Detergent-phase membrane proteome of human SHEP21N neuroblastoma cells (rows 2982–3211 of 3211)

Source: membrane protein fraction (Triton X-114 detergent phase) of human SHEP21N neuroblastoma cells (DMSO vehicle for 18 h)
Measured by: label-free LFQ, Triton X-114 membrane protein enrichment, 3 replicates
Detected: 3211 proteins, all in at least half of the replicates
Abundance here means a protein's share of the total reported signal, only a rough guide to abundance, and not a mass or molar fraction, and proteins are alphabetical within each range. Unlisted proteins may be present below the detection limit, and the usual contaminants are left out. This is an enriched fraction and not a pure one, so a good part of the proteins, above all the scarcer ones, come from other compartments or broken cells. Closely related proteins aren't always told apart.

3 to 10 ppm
AASDHPPT: known location: cytoplasm and cytosol; ACAA1: known location: peroxisome; ACP1: known location: cytoplasm; ACTN1/ACTN4: known location: cytoplasm and cytoskeleton; ADA: known location: cell membrane and cell junction; AFG2B: known location: cytoplasm and cytoskeleton; AP3D1: known location: cytoplasm and Golgi; AP4M1: known location: Golgi and early endosome; ARL5A; ATIC: known location: cytoplasm and cytosol; BRD4: known location: nucleus and chromosome.
BUB1B: known location: cytoplasm and nucleus; C15orf61: known location: secreted; C3orf33: known location: membrane and secreted; C3orf38; CAPN5; CAPRIN1: known location: cytoplasm and cytoplasmic ribonucleoprotein granule; CAPZB: known location: cytoplasm and cytoskeleton; CD2BP2: known location: cytoplasm and nucleus; CDC16: known location: cytoplasm and cytoskeleton; CDC37: known location: cytoplasm; CDK5RAP1: known location: mitochondrion.
CERS1: known location: endoplasmic reticulum; CHID1: known location: secreted and lysosome; CLCN2: known location: cell membrane and basolateral cell membrane; COMTD1: known location: membrane; COX5A: known location: mitochondrion; CPNE3: known location: nucleus and cytoplasm; CPTP: known location: cytoplasm and cytosol; CRYZ: known location: cytoplasm; CSNK1A1: known location: cytoplasm and cytoskeleton; CTDSP1: known location: nucleus; CTNNB1: known location: cytoplasm and nucleus.
CTR9: known location: nucleus; CUL1; CUX1: known location: nucleus; DCTN1: known location: cytoplasm and cytoskeleton; DCTN2: known location: cytoplasm and cytoskeleton; DDX24: known location: cytoplasm and nucleus; DDX56: known location: nucleus and nucleolus; DKC1: known location: nucleus and nucleolus; DLG1: known location: cell membrane and basolateral cell membrane; DNAJB1: known location: cytoplasm and nucleus; DPP3: known location: cytoplasm and cytosol.
EIF4ENIF1: known location: cytoplasm and p-body; ETF1: known location: cytoplasm; EXD2: known location: mitochondrion and nucleus; EXOSC3: known location: cytoplasm and nucleus; FAM3A: known location: secreted; FBXO30; FKTN: known location: Golgi and cytoplasm; G3BP2: known location: cytoplasm and stress granule; GNPDA1: known location: cytoplasm; GPR176: known location: cell membrane; GRWD1: known location: nucleus and nucleolus.
GTPBP8; H1-10: known location: nucleus and chromosome; HEMK2: known location: nucleus; HGS: known location: cytoplasm and early endosome membrane; HKDC1: known location: cytoplasm and mitochondrion; HSD17B4: known location: peroxisome; IK: known location: nucleus and nucleoplasm; INPP1; INTS4: known location: nucleus and cytoplasm; INTS9: known location: nucleus and cytoplasm; JAG1: known location: membrane and cell membrane.
KIFAP3; KLHDC2: known location: nucleus; LAS1L: known location: nucleus and nucleolus; LCMT2; MAD2L1BP: known location: nucleus and cytoplasm; MAP3K4: known location: cytoplasm and perinuclear region; MCTS1/MCTS2: known location: cytoplasm; MDH2: known location: mitochondrion; ME2: known location: mitochondrion; MEN1: known location: nucleus; MICAL2: known location: nucleus and cytoplasm.
MOXD1: known location: endoplasmic reticulum; MRPL23: known location: mitochondrion; MRPL4: known location: mitochondrion; MRPL45: known location: mitochondrion; MRPL9: known location: mitochondrion; MRPS35: known location: mitochondrion; NLRX1: known location: mitochondrion; NUDT5: known location: nucleus; NXT1: known location: nucleus and cytoplasm; OGFR: known location: cytoplasm and nucleus; OSBPL9: known location: late endosome membrane and Golgi.
PAFAH1B2: known location: cytoplasm; PIAS1: known location: nucleus and pml body; PIGQ: known location: membrane; PIK3C2A: known location: cell membrane and cytoplasmic vesicle; PNKD: known location: cell membrane and mitochondrion; POLR2E: known location: nucleus and nucleolus; POLR2J/POLR2J3/POLR2J2: known location: nucleus; PPP4R3A: known location: cytoplasm and cytoskeleton; PRIM2; PRPF3: known location: nucleus; PRPF31: known location: nucleus and cajal body.
PRPSAP1; PSME1; PSMG1: known location: cytoplasm and endoplasmic reticulum; PTAR1; PTPMT1: known location: mitochondrion; QSOX1: known location: Golgi and secreted; RAB36: known location: Golgi; RCL1: known location: nucleus and nucleolus; RNASEH2A: known location: nucleus; RNF139: known location: endoplasmic reticulum; RWDD4.
RXYLT1: known location: Golgi; SEC24B: known location: cytoplasmic vesicle and copii-coated vesicle membrane; SETX: known location: nucleus and nucleoplasm; SLC25A28: known location: mitochondrion; SLC25A36: known location: mitochondrion; SLC25A52/SLC25A51: known location: mitochondrion; SLC27A2: known location: endoplasmic reticulum and peroxisome; SLC35D1: known location: endoplasmic reticulum; SLC46A1: known location: cell membrane and apical cell membrane; SMYD2: known location: cytoplasm and cytosol; SNRPD2: known location: cytoplasm and cytosol.
SPAG1: known location: cytoplasm and dynein axonemal particle; SRSF11: known location: nucleus; ST6GALNAC4: known location: Golgi; STK25: known location: cytoplasm and Golgi; STOML1: known location: membrane and late endosome membrane; STYK1: known location: membrane; TAF6L: known location: nucleus; TAF9: known location: nucleus; TBL3: known location: nucleus and nucleolus; TERF2IP: known location: nucleus and cytoplasm; TEX10: known location: nucleus and nucleoplasm.
TGFB1I1: known location: cell junction and focal adhesion; TIPRL: known location: cytoplasm; TK1: known location: cytoplasm; TNS3: known location: cell junction and focal adhesion; TPCN1: known location: lysosome and endosome membrane; TPI1: known location: cytoplasm; TRADD: known location: nucleus and cytoplasm; TRIM13: known location: endoplasmic reticulum; TRMT11: known location: cytoplasm; TTC7A: known location: cytoplasm and cell membrane; UAP1: known location: cytoplasm and cytosol.
UBE2L3/UBE2L5: known location: nucleus and cytoplasm; UBE2L6; UBR3: known location: membrane; UPF1: known location: cytoplasm and p-body; UQCC3: known location: mitochondrion; USP11: known location: nucleus and cytoplasm; VASN: known location: membrane and secreted; VPS18: known location: late endosome membrane and lysosome; VPS33A: known location: cytoplasmic vesicle and late endosome membrane.

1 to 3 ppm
ABHD15: known location: secreted; ACOT8: known location: peroxisome; ADCY9: known location: cell membrane; AP5B1; ASCC3: known location: nucleus and cytoplasm; CDC27: known location: nucleus and cytoplasm; CEBPZ: known location: nucleus; CPT1C: known location: cell projection and dendrite; CRYBG3; DALRD3; DHX37: known location: nucleus and nucleolus; DIMT1: known location: nucleus and nucleoplasm; DLST: known location: mitochondrion and nucleus; DNAAF10: known location: dynein axonemal particle; DNAJC10: known location: endoplasmic reticulum; DNAJC25: known location: membrane; DOCK10: known location: nucleus and cytoplasm; DPH2; EHBP1: known location: cytoplasm and membrane; EIF4G3; EXOSC2: known location: cytoplasm and nucleus; GBE1; GRSF1: known location: mitochondrion and cytoplasm; GSTCD: known location: cytoplasm; HPS3: known location: cytoplasm and cytosol; HSPA4: known location: cytoplasm; INTS11: known location: nucleus and cytoplasm; INTS12: known location: nucleus; ITPR2: known location: endoplasmic reticulum and cytoplasmic vesicle.
KIF14: known location: nucleus and cytoplasm; LRWD1: known location: nucleus and chromosome; LYAR: known location: nucleus and nucleolus; LYST: known location: cytoplasm; MARS2: known location: mitochondrion; MEST: known location: endoplasmic reticulum; MGAT4B: known location: Golgi; MGLL: known location: cytoplasm and cytosol; MRM2: known location: mitochondrion; MRPL41: known location: mitochondrion; MRPL44: known location: mitochondrion; MRPS25: known location: mitochondrion; MRPS9: known location: mitochondrion; MTG1: known location: mitochondrion; NMT1: known location: cytoplasm and cytosol; NSUN2: known location: nucleus and nucleolus; NSUN5: known location: nucleus and nucleolus; OSBPL1A: known location: late endosome; PLOD2: known location: rough endoplasmic reticulum membrane; PLPP6: known location: endoplasmic reticulum and nucleus; PPA2: known location: mitochondrion; PRELID1: known location: mitochondrion; PSAT1; RACGAP1: known location: nucleus and cytoplasm; RASAL2; RBM23: known location: nucleus; SAP30BP: known location: nucleus; SEC24A: known location: cytoplasmic vesicle and copii-coated vesicle membrane; SLC25A29: known location: mitochondrion.
SLC44A2: known location: cell membrane and mitochondrion; SMARCA2/SMARCA4: known location: nucleus; SMYD4: known location: nucleus and cytoplasm; SPTAN1: known location: cytoplasm and cytoskeleton; SREBF1: known location: endoplasmic reticulum and Golgi; STAG1: known location: nucleus and chromosome; SUCLG2: known location: mitochondrion; TAPT1: known location: cytoplasm and cytoskeleton; TCP11L1; TGFBRAP1: known location: cytoplasm and early endosome; TOP3A: known location: mitochondrion; TRDMT1: known location: cytoplasm; TTC28: known location: cytoplasm and cytoskeleton; TUBB4A: known location: cytoplasm and cytoskeleton; UGP2: known location: cytoplasm; USP5: known location: cytoplasm and stress granule; ZC3H15: known location: cytoplasm and nucleus.

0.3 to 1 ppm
DPH5; SAMHD1: known location: nucleus and chromosome; SMCHD1: known location: chromosome.